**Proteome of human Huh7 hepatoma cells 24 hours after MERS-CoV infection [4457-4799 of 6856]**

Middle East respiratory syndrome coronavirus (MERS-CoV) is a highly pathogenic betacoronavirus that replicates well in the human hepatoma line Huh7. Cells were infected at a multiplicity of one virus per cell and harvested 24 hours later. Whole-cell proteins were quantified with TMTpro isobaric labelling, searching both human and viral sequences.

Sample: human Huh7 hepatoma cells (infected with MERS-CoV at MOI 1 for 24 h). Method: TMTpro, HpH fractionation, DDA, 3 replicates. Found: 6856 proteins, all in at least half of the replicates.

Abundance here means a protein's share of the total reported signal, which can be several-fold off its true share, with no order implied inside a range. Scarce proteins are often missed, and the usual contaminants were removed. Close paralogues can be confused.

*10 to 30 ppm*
ABCA1 (Phospholipid-transporting ATPase ABCA1); ABHD17B (Alpha/beta hydrolase domain-containing protein 17B); ACP6 (Lysophosphatidic acid phosphatase type 6); ACSF3 (Malonate--CoA ligase ACSF3, mitochondrial); ACSM2B (Acyl-coenzyme A synthetase ACSM2B, mitochondrial); ACTR10 (Actin-related protein 10); ACTR1B (Beta-centractin); ACTR6 (Actin-related protein 6); ACVR1B (Activin receptor type-1B); ADAM17 (Disintegrin and metalloproteinase domain-containing protein 17); ADCY6 (Adenylate cyclase type 6); ADGRG6 (Adhesion G-protein coupled receptor G6); ADO (2-aminoethanethiol dioxygenase).
AGMO (Alkylglycerol monooxygenase); AK6 (Adenylate kinase isoenzyme 6); AKAP10 (A-kinase anchor protein 10, mitochondrial); AKT1S1 (Proline-rich AKT1 substrate 1); ALG9 (Alpha-1,2-mannosyltransferase ALG9); ANXA1 (Annexin A1); APAF1 (Apoptotic protease-activating factor 1); APIP (Methylthioribulose-1-phosphate dehydratase); APPL1 (DCC-interacting protein 13-alpha); ARFIP2 (Arfaptin-2); ARHGEF18 (Rho guanine nucleotide exchange factor 18); ARHGEF5 (Rho guanine nucleotide exchange factor 5); ARL14EP (ARL14 effector protein).
ARL6IP6 (ADP-ribosylation factor-like protein 6-interacting protein 6); ARPIN (Arpin); ATG2A (Autophagy-related protein 2 homolog A); ATP10D (Phospholipid-transporting ATPase VD); ATP11B (Phospholipid-transporting ATPase IF); BACC1 (BPTF-associated chromatin complex component 1); BAG5 (BAG family molecular chaperone regulator 5); BCAR1 (Breast cancer anti-estrogen resistance protein 1); BRAF (Serine/threonine-protein kinase B-raf); BRCC3 (Lys-63-specific deubiquitinase BRCC36); BRI3BP (BRI3-binding protein); BUD31 (Protein BUD31 homolog); C1GALT1 (Glycoprotein-N-acetylgalactosamine 3-beta-galactosyltransferase 1).
CA5A (Carbonic anhydrase 5A, mitochondrial); CADM1 (Cell adhesion molecule 1); CASP2 (Caspase-2); CASP4 (Caspase-4); CBLL1 (E3 ubiquitin-protein ligase Hakai); CCDC90B (Coiled-coil domain-containing protein 90B, mitochondrial); CCM2 (Cerebral cavernous malformations 2 protein); CCNB2 (G2/mitotic-specific cyclin-B2); CCNH (Cyclin-H); CDC45 (Cell division control protein 45 homolog); CDCA2 (Cell division cycle-associated protein 2); CENPC (Centromere protein C); CEP85 (Centrosomal protein of 85 kDa).
CERS1 (Ceramide synthase 1); CERS5 (Ceramide synthase 5); CGNL1 (Cingulin-like protein 1); CHIC2 (Cysteine-rich hydrophobic domain-containing protein 2); CHPF (Chondroitin sulfate synthase 2); CHPF2 (Chondroitin sulfate glucuronyltransferase); CIB1 (Calcium and integrin-binding protein 1); CKAP2L (Cytoskeleton-associated protein 2-like); CKS1B (Cyclin-dependent kinases regulatory subunit 1); CLK3 (Dual specificity protein kinase CLK3); CMC1 (COX assembly mitochondrial protein homolog); COX19 (Cytochrome c oxidase assembly protein COX19); CRYZL1 (Quinone oxidoreductase-like protein 1).
CWC27 (Spliceosome-associated protein CWC27 homolog); CYP4F12 (Cytochrome P450 4F12); DCAF5 (DDB1- and CUL4-associated factor 5); DCK (Deoxycytidine kinase); DCP2 (m7GpppN-mRNA hydrolase); DCTN5 (Dynactin subunit 5); DCTN6 (Dynactin subunit 6); DDX59 (Probable ATP-dependent RNA helicase DDX59); DEGS1 (Sphingolipid delta(4)-desaturase DES1); DHDDS (Dehydrodolichyl diphosphate synthase complex subunit DHDDS); DHX34 (Probable ATP-dependent RNA helicase DHX34); DHX57 (Putative ATP-dependent RNA helicase DHX57); DIAPH3 (Protein diaphanous homolog 3).
DMAC2L (ATP synthase subunit s, mitochondrial); DNAAF10 (Dynein axonemal assembly factor 10); DNAJB9 (DnaJ homolog subfamily B member 9); DNAJC14 (DnaJ homolog subfamily C member 14); DNM1 (Dynamin-1); DOCK5 (Dedicator of cytokinesis protein 5); DPYSL5 (Dihydropyrimidinase-related protein 5); DSN1 (Kinetochore-associated protein DSN1 homolog); DUS2 (tRNA-dihydrouridine(20) synthase [NAD(P)+]-like); DUS3L (tRNA-dihydrouridine(47) synthase [NAD(P)(+)]-like); DVL3 (Segment polarity protein dishevelled homolog DVL-3); DYSF (Dysferlin); EDEM2 (ER degradation-enhancing alpha-mannosidase-like protein 2).
EIF2AK3 (Eukaryotic translation initiation factor 2-alpha kinase 3); EIPR1 (EARP and GARP complex-interacting protein 1); ELL2 (RNA polymerase II elongation factor ELL2); ELP6 (Elongator complex protein 6); ENPP3 (Ectonucleotide pyrophosphatase/phosphodiesterase family member 3); FADS3 (Fatty acid desaturase 3); FAM169A (Soluble lamin-associated protein of 75 kDa); FAM234A (Protein FAM234A); FBXO30 (F-box only protein 30); FIGNL2 (Fidgetin-like protein 2); FITM2 (Acyl-coenzyme A diphosphatase FITM2); FNTA (Protein farnesyltransferase/geranylgeranyltransferase type-1 subunit alpha); FOXA2 (Hepatocyte nuclear factor 3-beta).
FRG1 (Protein FRG1); GCNT3 (Beta-1,3-galactosyl-O-glycosyl-glycoprotein beta-1,6-N-acetylglucosaminyltransferase 3); GDAP2 (Ganglioside-induced differentiation-associated protein 2); GINS1 (DNA replication complex GINS protein PSF1); GLCE (D-glucuronyl C5-epimerase); GLMN (Glomulin); GNAI1 (Guanine nucleotide-binding protein G(i) subunit alpha-1); GNPTAB (N-acetylglucosamine-1-phosphotransferase subunits alpha/beta); GREB1L (GREB1-like protein); GRN (Progranulin); GRPEL2 (GrpE protein homolog 2, mitochondrial); GSDME (Gasdermin-E); GSK3A (Glycogen synthase kinase-3 alpha).
GTPBP6 (Putative GTP-binding protein 6); GTSE1 (G2 and S phase-expressed protein 1); GUF1 (Translation factor GUF1, mitochondrial); GULP1 (PTB domain-containing engulfment adapter protein 1); HDDC3 (Guanosine-3',5'-bis(diphosphate) 3'-pyrophosphohydrolase MESH1); HERC1 (Probable E3 ubiquitin-protein ligase HERC1); HGH1 (Protein HGH1 homolog); HGSNAT (Heparan-alpha-glucosaminide N-acetyltransferase); HPCAL1 (Hippocalcin-like protein 1); HSF1 (Heat shock factor protein 1); IKBKB (Inhibitor of nuclear factor kappa-B kinase subunit beta); ING5 (Inhibitor of growth protein 5); INPP5A (Inositol polyphosphate-5-phosphatase A).
IP6K1 (Inositol hexakisphosphate kinase 1); IPO8 (Importin-8); ITPRID2 (Protein ITPRID2); ITSN2 (Intersectin-2); JCAD (Junctional cadherin 5-associated protein); JMJD8 (JmjC domain-containing protein 8); KDM4B (Lysine-specific demethylase 4B); KDM5B (Lysine-specific demethylase 5B); KIF3A (Kinesin-like protein KIF3A); KRAS (GTPase KRas); LANCL2 (LanC-like protein 2); LCMT1 (Leucine carboxyl methyltransferase 1); LDAH (Lipid droplet-associated hydrolase).
LENG1 (Leukocyte receptor cluster member 1); LENG8 (Leukocyte receptor cluster member 8); LGALS3BP (Galectin-3-binding protein); LIMD2 (LIM domain-containing protein 2); LIMS1 (LIM and senescent cell antigen-like-containing domain protein 1); LRCH3 (DISP complex protein LRCH3); LRCH4 (Leucine-rich repeat and calponin homology domain-containing protein 4); MAFG (Transcription factor MafG); MAP3K20 (Mitogen-activated protein kinase kinase kinase 20); MAP4K3 (Mitogen-activated protein kinase kinase kinase kinase 3); MAP4K5 (Mitogen-activated protein kinase kinase kinase kinase 5); MAPK8 (Mitogen-activated protein kinase 8); MAPK9 (Mitogen-activated protein kinase 9).
MAU2 (MAU2 chromatid cohesion factor homolog); MBNL1 (Muscleblind-like protein 1); MCRIP1 (Mapk-regulated corepressor-interacting protein 1); MDP1 (Magnesium-dependent phosphatase 1); MEAF6 (Chromatin modification-related protein MEAF6); MEAK7 (MTOR-associated protein MEAK7); MED19 (Mediator of RNA polymerase II transcription subunit 19); MEST (Mesoderm-specific transcript homolog protein); MET (Hepatocyte growth factor receptor); MICU2 (Calcium uptake protein 2, mitochondrial); MITD1 (MIT domain-containing protein 1); MLF2 (Myeloid leukemia factor 2); MMTAG2 (Multiple myeloma tumor-associated protein 2).
MPC1 (Mitochondrial pyruvate carrier 1); MPZL2 (Myelin protein zero-like protein 2); MRM2 (rRNA methyltransferase 2, mitochondrial); MRPS18C (Small ribosomal subunit protein bS18m); MTFMT (Methionyl-tRNA formyltransferase, mitochondrial); MTHFS (5-formyltetrahydrofolate cyclo-ligase); MTMR14 (Phosphatidylinositol-3,5-bisphosphate 3-phosphatase MTMR14); MYOF (Myoferlin); NAA16 (N-alpha-acetyltransferase 16, NatA auxiliary subunit); NAA30 (N-alpha-acetyltransferase 30); NAB2 (NGFI-A-binding protein 2); NABP2 (SOSS complex subunit B1); NAF1 (H/ACA ribonucleoprotein complex non-core subunit NAF1).
NCDN (Neurochondrin); NDE1 (Nuclear distribution protein nudE homolog 1); NDST1 (Bifunctional heparan sulfate N-deacetylase/N-sulfotransferase 1); NDUFB7 (NADH dehydrogenase [ubiquinone] 1 beta subcomplex subunit 7); NECAP1 (Adaptin ear-binding coat-associated protein 1); NECTIN3 (Nectin-3); NF2 (Merlin); NFATC2 (Nuclear factor of activated T-cells, cytoplasmic 2); NOL12 (Nucleolar protein 12); NPR2 (Atrial natriuretic peptide receptor 2); NSMCE3 (Non-structural maintenance of chromosomes element 3 homolog); NT5C (5'(3')-deoxyribonucleotidase, cytosolic type); NUDCD1 (NudC domain-containing protein 1).
NUDT19 (Acyl-coenzyme A diphosphatase NUDT19); NUDT2 (Bis(5'-nucleosyl)-tetraphosphatase [asymmetrical]); NUDT8 (Mitochondrial coenzyme A diphosphatase NUDT8); ORM1 (Alpha-1-acid glycoprotein 1); OTUD6B (Deubiquitinase OTUD6B); PARP12 (Protein mono-ADP-ribosyltransferase PARP12); PCSK6 (Proprotein convertase subtilisin/kexin type 6); PDE8A (High affinity cAMP-specific and IBMX-insensitive 3',5'-cyclic phosphodiesterase 8A); PDRG1 (p53 and DNA damage-regulated protein 1); PDXP (Chronophin); PIBF1 (Progesterone-induced-blocking factor 1); PIGG (GPI ethanolamine phosphate transferase 2, catalytic subunit); PIKFYVE (1-phosphatidylinositol 3-phosphate 5-kinase).
PIP5K1A (Phosphatidylinositol 4-phosphate 5-kinase type-1 alpha); PKLR (Pyruvate kinase PKLR); PKMYT1 (Membrane-associated tyrosine- and threonine-specific cdc2-inhibitory kinase); PLA2G15 (Lysosomal phospholipase A and acyltransferase); POLE2 (DNA polymerase epsilon subunit 2); POU2F1 (POU domain, class 2, transcription factor 1); PPP1R18 (Phostensin); PPP1R37 (Protein phosphatase 1 regulatory subunit 37); PPP1R9A (Neurabin-1); PPP1R9B (Neurabin-2); PPP6R1 (Serine/threonine-protein phosphatase 6 regulatory subunit 1); PRKACB (cAMP-dependent protein kinase catalytic subunit beta); PRR12 (Proline-rich protein 12).
PSMG2 (Proteasome assembly chaperone 2); RAB28 (Ras-related protein Rab-28); RAB2B (Ras-related protein Rab-2B); RAB33B (Ras-related protein Rab-33B); RABAC1 (Prenylated Rab acceptor protein 1); RABEP2 (Rab GTPase-binding effector protein 2); RANBP9 (Ran-binding protein 9); REEP3 (Receptor expression-enhancing protein 3); REL (Proto-oncogene c-Rel); RELL1 (RELT-like protein 1); RIOK2 (Serine/threonine-protein kinase RIO2); RIPOR1 (Rho family-interacting cell polarization regulator 1); RMC1 (Regulator of MON1-CCZ1 complex).
RMDN2 (Regulator of microtubule dynamics protein 2); RMI1 (RecQ-mediated genome instability protein 1); RNF10 (E3 ubiquitin-protein ligase RNF10); RPP38 (Ribonuclease P protein subunit p38); RRAGA (Ras-related GTP-binding protein A); RRAS2 (Ras-related protein R-Ras2); RSL24D1 (Probable ribosome biogenesis protein RLP24); RSPRY1 (RING finger and SPRY domain-containing protein 1); RUFY3 (Protein RUFY3); RXRB (Retinoic acid receptor RXR-beta); SAAL1 (Protein SAAL1); SALL2 (Sal-like protein 2); SDC2 (Syndecan-2).
SDE2 (Splicing regulator SDE2); SDHD (Succinate dehydrogenase [ubiquinone] cytochrome b small subunit, mitochondrial); SEMA4G (Semaphorin-4G); SEPSECS (O-phosphoseryl-tRNA(Sec) selenium transferase); SFT2D2 (Vesicle transport protein SFT2B); SFT2D3 (Vesicle transport protein SFT2C); SGSH (N-sulphoglucosamine sulphohydrolase); SHCBP1 (SHC SH2 domain-binding protein 1); SHROOM1 (Protein Shroom1); SIN3B (Paired amphipathic helix protein Sin3b); SIRT5 (NAD-dependent protein deacylase sirtuin-5, mitochondrial); SKP2 (S-phase kinase-associated protein 2); SLC1A4 (Neutral amino acid transporter A).
SLC25A12 (Electrogenic aspartate/glutamate antiporter SLC25A12, mitochondrial); SLC25A17 (Peroxisomal membrane protein PMP34); SLC25A42 (Mitochondrial coenzyme A transporter SLC25A42); SLC29A2 (Equilibrative nucleoside transporter 2); SLC43A1 (Large neutral amino acids transporter small subunit 3); SLU7 (Pre-mRNA-splicing factor SLU7); SMAP1 (Stromal membrane-associated protein 1); SMTN (Smoothelin); SMYD5 (Protein-lysine N-trimethyltransferase SMYD5); SNX15 (Sorting nexin-15); SPAST (Spastin); SPRYD7 (SPRY domain-containing protein 7); SRA1 (Steroid receptor RNA activator 1).
STAT5B (Signal transducer and activator of transcription 5B); STK4 (Serine/threonine-protein kinase 4); STXBP1 (Syntaxin-binding protein 1); STXBP5 (Syntaxin-binding protein 5); STXBP6 (Syntaxin-binding protein 6); SUDS3 (Sin3 histone deacetylase corepressor complex component SDS3); SULT1A3 (Sulfotransferase 1A3); SUMF1 (Formylglycine-generating enzyme); SUMO3 (Small ubiquitin-related modifier 3); SURF1 (Surfeit locus protein 1); SYNE3 (Nesprin-3); SYNJ2 (Synaptojanin-2); TAF6L (TAF6-like RNA polymerase II p300/CBP-associated factor-associated factor 65 kDa subunit 6L).
TANC1 (Protein TANC1); TANK (TRAF family member-associated NF-kappa-B activator); TAOK3 (Serine/threonine-protein kinase TAO3); TBC1D22A (TBC1 domain family member 22A); TBC1D2B (TBC1 domain family member 2B); TCEAL4 (Transcription elongation factor A protein-like 4); TDRKH (Tudor and KH domain-containing protein); TGFBR2 (TGF-beta receptor type-2); THADA (tRNA (32-2'-O)-methyltransferase regulator THADA); TK1 (Thymidine kinase, cytosolic); TMBIM1 (Protein lifeguard 3); TMEM115 (Transmembrane protein 115); TMEM141 (Transmembrane protein 141).
TMEM65 (Transmembrane protein 65); TMUB2 (Transmembrane and ubiquitin-like domain-containing protein 2); TOP3B (DNA topoisomerase 3-beta-1); TPRG1L (Tumor protein p63-regulated gene 1-like protein); TRAPPC6B (Trafficking protein particle complex subunit 6B); TRIM32 (E3 ubiquitin-protein ligase TRIM32); TRIQK (Triple QxxK/R motif-containing protein); TRMT10A (tRNA methyltransferase 10 homolog A); TRMT61B (tRNA (adenine(58)-N(1))-methyltransferase, mitochondrial); TSSC4 (U5 small nuclear ribonucleoprotein TSSC4); TUT7 (Terminal uridylyltransferase 7); TYSND1 (Peroxisomal leader peptide-processing protease); UBE2V1 (Ubiquitin-conjugating enzyme E2 variant 1).
UBE2Z (Ubiquitin-conjugating enzyme E2 Z); UBLCP1 (Ubiquitin-like domain-containing CTD phosphatase 1); UBR3 (E3 ubiquitin-protein ligase UBR3); UEVLD (Ubiquitin-conjugating enzyme E2 variant 3); UHRF2 (E3 ubiquitin-protein ligase UHRF2); UIMC1 (BRCA1-A complex subunit RAP80); URI1 (Unconventional prefoldin RPB5 interactor 1); UROD (Uroporphyrinogen decarboxylase); VASN (Vasorin); VMP1 (Vacuole membrane protein 1); WASF1 (Actin-binding protein WASF1); WDR45 (WD repeat domain phosphoinositide-interacting protein 4); WDR83 (WD repeat domain-containing protein 83).
WDR89 (WD repeat-containing protein 89); WNK2 (Serine/threonine-protein kinase WNK2); XYLT2 (Xylosyltransferase 2); YIPF6 (Protein YIPF6); YPEL5 (Protein yippee-like 5); ZCCHC17 (Zinc finger CCHC domain-containing protein 17); ZFYVE16 (Zinc finger FYVE domain-containing protein 16); ZNF24 (Zinc finger protein 24); ZNF292 (Zinc finger protein 292); ZNF346 (Zinc finger protein 346); ZNF609 (Zinc finger protein 609); ZNF622 (Cytoplasmic 60S subunit biogenesis factor ZNF622); ZNF722 (Zinc finger protein 722).
ZNF729 (Zinc finger protein 729); ZNF740 (Zinc finger protein 740); ZNF768 (Zinc finger protein 768); ZWILCH (Protein zwilch homolog); ZZZ3 (ZZ-type zinc finger-containing protein 3).